# Protein content of uninfected human HFFF-TERT foreskin fibroblasts (18 h mock) (1 to 336 of 8068)

Human foreskin fibroblasts immortalized with telomerase (HFFF-TERTs) were mock infected and harvested 18 hours later as the uninfected reference for a vaccinia virus infection time course. Whole-cell lysates were analysed by tandem-mass-tag proteomics.

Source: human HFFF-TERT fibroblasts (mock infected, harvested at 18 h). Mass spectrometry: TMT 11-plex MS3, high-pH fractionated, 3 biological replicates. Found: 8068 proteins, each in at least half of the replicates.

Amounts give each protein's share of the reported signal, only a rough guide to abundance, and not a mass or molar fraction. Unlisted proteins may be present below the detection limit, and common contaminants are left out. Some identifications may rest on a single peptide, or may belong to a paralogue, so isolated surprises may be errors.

rank	symbol	share (%)
1	AHNAK	1.2
2	MYH9	0.83
3	FLNA	0.83
4	PLEC	0.68
5	VIM	0.54
6	FN1	0.44
7	VCL	0.35
8	GAPDH	0.34
9	DYNC1H1	0.31
10	TUBA1B	0.27
11	PKM	0.26
12	COL1A1	0.26
13	LMNA	0.26
14	TLN1	0.26
15	COL6A3	0.25
16	ACTN1	0.25
17	ENO1	0.24
18	HSP90AA1	0.24
19	EEF2	0.23
20	SPTAN1	0.23
21	MAP4	0.22
22	MACF1	0.21
23	SPTBN1	0.21
24	HSPA8	0.21
25	HSPA5	0.2
26	ANXA6	0.2
27	MYOF	0.2
28	MAP1B	0.2
29	DST	0.19
30	CALD1	0.19
31	PRKDC	0.18
32	HSP90B1	0.18
33	FLNB	0.18
34	MYH10	0.17
35	COL1A2	0.17
36	TAGLN	0.17
37	IQGAP1	0.17
38	RRBP1	0.16
39	CALR	0.16
40	P4HB	0.16
41	SERPINH1	0.15
42	ACTN4	0.15
43	ACTB	0.15
44	COL12A1	0.15
45	TUBB4B	0.15
46	HDLBP	0.14
47	TUBB3	0.14
48	HSP90AB1	0.14
49	CLTC	0.14
50	CAP1	0.14
51	HNRNPM	0.13
52	EPRS1	0.13
53	MSN	0.13
54	UTRN	0.13
55	TAGLN2	0.13
56	LMO7	0.12
57	ALDOA	0.12
58	LGALS1	0.12
59	HSPA4	0.12
60	THBS1	0.12
61	PGK1	0.12
62	PDIA3	0.11
63	NCL	0.11
64	LRP1	0.11
65	ACLY	0.11
66	NUMA1	0.11
67	HSPD1	0.11
68	PLS3	0.11
69	CAST	0.11
70	TPM3	0.11
71	PDIA4	0.11
72	LDHA	0.11
73	TPR	0.11
74	RANBP2	0.11
75	STIP1	0.11
76	KTN1	0.11
77	GCN1	0.11
78	H2BC18	0.11
79	NPM1	0.11
80	EIF3A	0.11
81	HSPA9	0.11
82	PFN1	0.1
83	HSPG2	0.1
84	ANXA5	0.1
85	EEA1	0.1
86	MYLK	0.1
87	NES	0.1
88	EHD2	0.098
89	PPIA	0.097
90	ILF3	0.097
91	SEPTIN9	0.097
92	RDX	0.097
93	EIF4G1	0.096
94	GOLGB1	0.096
95	FASN	0.096
96	MKI67	0.096
97	AARS1	0.096
98	UBC	0.095
99	CKAP4	0.095
100	UBA1	0.095
101	HNRNPU	0.094
102	ITGB1	0.094
103	LASP1	0.092
104	MAP1A	0.092
105	CNN3	0.091
106	CNN2	0.091
107	TKT	0.09
108	MYH14	0.09
109	CALU	0.09
110	CCT5	0.089
111	UBR4	0.088
112	COL3A1	0.088
113	SNRNP200	0.087
114	TPM4	0.087
115	H4C1	0.087
116	MYO1C	0.086
117	ATP5F1A	0.086
118	RPL3	0.086
119	SND1	0.085
120	XRCC6	0.084
121	PRPF8	0.084
122	TNC	0.084
123	HSPA1B	0.084
124	TRIM28	0.083
125	HNRNPK	0.083
126	UACA	0.082
127	SYNE1	0.082
128	RPL5	0.082
129	CFL2	0.082
130	YWHAE	0.081
131	IPO5	0.081
132	FSCN1	0.081
133	ANXA1	0.081
134	SFPQ	0.081
135	COPA	0.08
136	CCT8	0.08
137	XRCC5	0.079
138	CFL1	0.079
139	GSN	0.079
140	COL6A2	0.078
141	FERMT2	0.078
142	COL6A1	0.078
143	TPM1	0.077
144	NONO	0.077
145	LIMA1	0.077
146	RPS3	0.077
147	WDR1	0.076
148	ZYX	0.076
149	CCT2	0.076
150	TLN2	0.076
151	CANX	0.076
152	HSPB1	0.075
153	CCT3	0.075
154	HNRNPA2B1	0.075
155	CAVIN1	0.075
156	TPI1	0.075
157	HSPH1	0.074
158	LRPPRC	0.074
159	CAND1	0.073
160	FLII	0.073
161	PRDX1	0.073
162	COPB2	0.072
163	HNRNPL	0.072
164	YWHAZ	0.072
165	DPYSL2	0.072
166	CCT4	0.071
167	PRRC2C	0.071
168	YARS1	0.07
169	CLIC4	0.07
170	TARS1	0.07
171	GOLGA4	0.069
172	MVP	0.068
173	NME2	0.068
174	GANAB	0.068
175	GARS1	0.068
176	COPB1	0.067
177	KIF5B	0.067
178	ROCK2	0.067
179	LMNB1	0.067
180	COPG1	0.067
181	DHX9	0.066
182	PA2G4	0.066
183	EPB41L2	0.066
184	SMC1A	0.066
185	HNRNPUL2	0.066
186	LMOD1	0.066
187	PSMD2	0.066
188	MTHFD1	0.066
189	LMNB2	0.066
190	SEPTIN2	0.066
191	TCOF1	0.065
192	P4HA1	0.065
193	RPN1	0.065
194	PPP1R12A	0.065
195	CORO1C	0.065
196	HYOU1	0.065
197	PGAM1	0.065
198	HNRNPR	0.065
199	TALDO1	0.065
200	GDI2	0.064
201	MARCKS	0.064
202	HADHA	0.064
203	EIF5B	0.064
204	IMMT	0.064
205	IARS1	0.063
206	VCP	0.063
207	ITGA1	0.063
208	DPYSL3	0.063
209	EIF2S2	0.063
210	TNKS1BP1	0.063
211	GSPT1	0.063
212	ARCN1	0.062
213	UGDH	0.062
214	PARP1	0.062
215	CLIP1	0.062
216	LAMB1	0.061
217	MYL6	0.061
218	ATP2A2	0.061
219	NEXN	0.061
220	PABPC1	0.061
221	NAA15	0.061
222	PRDX6	0.061
223	LARS1	0.061
224	CKAP5	0.061
225	HNRNPA3	0.061
226	ATP2B1	0.061
227	TCP1	0.06
228	FKBP10	0.06
229	FBN2	0.06
230	AP2B1	0.06
231	PSMD1	0.06
232	DDX21	0.06
233	EEF1D	0.06
234	SEC31A	0.059
235	UCHL1	0.059
236	MXRA5	0.059
237	CTNND1	0.059
238	RPS2	0.059
239	CNN1	0.059
240	CUL4B	0.059
241	KHSRP	0.059
242	EIF4B	0.059
243	USP9X	0.059
244	COL5A2	0.059
245	LUZP1	0.059
246	HUWE1	0.058
247	SMC2	0.058
248	CCT7	0.058
249	DDX3X	0.058
250	DSTN	0.057
251	PDLIM7	0.057
252	DDX17	0.057
253	NASP	0.057
254	MYL12B	0.057
255	ADAR	0.057
256	UBA6	0.057
257	HK1	0.057
258	GOLGA3	0.057
259	SYNCRIP	0.056
260	UGP2	0.056
261	PDCD6IP	0.056
262	COL5A1	0.056
263	ITGAV	0.056
264	PPIB	0.056
265	PHGDH	0.055
266	TUBB6	0.055
267	TPM2	0.055
268	CD44	0.055
269	H3C1	0.055
270	PFKP	0.055
271	RAI14	0.055
272	SLK	0.055
273	MATR3	0.055
274	SF3B2	0.055
275	LAMC1	0.055
276	LPP	0.055
277	SMC4	0.055
278	RARS1	0.055
279	FBN1	0.055
280	AKAP12	0.054
281	MPRIP	0.054
282	TOP2B	0.054
283	PYGB	0.054
284	DDB1	0.054
285	TRIO	0.054
286	FHL1	0.054
287	RPL4	0.054
288	TP53BP1	0.054
289	RPS10	0.054
290	CSPG4	0.053
291	PPP2R1A	0.053
292	SMC3	0.053
293	PLOD2	0.053
294	EEF1G	0.053
295	IGF2R	0.053
296	PALM2AKAP2	0.053
297	CTNNA1	0.053
298	RBMX	0.053
299	GSTP1	0.053
300	PRKCSH	0.053
301	TJP1	0.052
302	ATIC	0.052
303	PCNA	0.052
304	RPL7A	0.052
305	P4HA2	0.052
306	TRIP11	0.052
307	ATP5F1B	0.052
308	UGGT1	0.052
309	ADH5	0.052
310	MIA3	0.052
311	RAD50	0.052
312	AP2A1	0.052
313	MDH2	0.051
314	SF3B1	0.051
315	EIF3CL	0.051
316	EZR	0.051
317	ILK	0.051
318	NSF	0.05
319	TXNRD1	0.05
320	PABPC4	0.05
321	PSMC2	0.05
322	CAD	0.05
323	DDX1	0.05
324	MYO1B	0.05
325	ANXA2	0.05
326	FHL2	0.05
327	GLUD1	0.05
328	PLIN3	0.049
329	PALLD	0.049
330	MYH11	0.049
331	SRRT	0.049
332	ROCK1	0.049
333	FKBP4	0.049
334	RPS9	0.048
335	TPT1	0.048
336	ACIN1	0.048

Cytoskeletal and adhesion proteins (AHNAK, non-muscle myosin-9, filamin-A, plectin, vimentin, vinculin, talin) lead the list, together with fibronectin and collagens I, VI and XII, as expected for matrix-producing fibroblasts.